# Transcriptional corepressor LEUNIG_HOMOLOG (LUH) in Arabidopsis thaliana

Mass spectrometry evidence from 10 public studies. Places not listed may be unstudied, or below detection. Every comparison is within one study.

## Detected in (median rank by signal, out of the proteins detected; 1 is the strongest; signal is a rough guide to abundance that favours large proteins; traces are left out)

seedling [#2300 of 4700 (3 studies, 2300 to 3200)]
root [#3100 of 4800 (3 studies, 3000 to 5000)]
seed [#5100 of 7800 (1 study)]
whole plant [#7000 of 10000 (1 study)]

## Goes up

nitrogen starvation vs control with nitrogen, in atg8 nine-gene mutant — Arabidopsis thaliana plants — 2.1x (n=4)

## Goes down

nitrogen starvation vs control with nitrogen, in atg5 knockout — Arabidopsis thaliana plants — 1.5x (n=4)
nitrogen starvation vs control with nitrogen, in atg7 knockout — Arabidopsis thaliana plants — 1.8x (n=4)

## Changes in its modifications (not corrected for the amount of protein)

K85 ubiquitination (K-ε-GG) (O48847): dexamethasone (10 µM, 6 h, VND7 induction) vs mock, in VND7-VP16-GR line — 10-day-old Arabidopsis thaliana seedlings — 2.6x higher (n=4)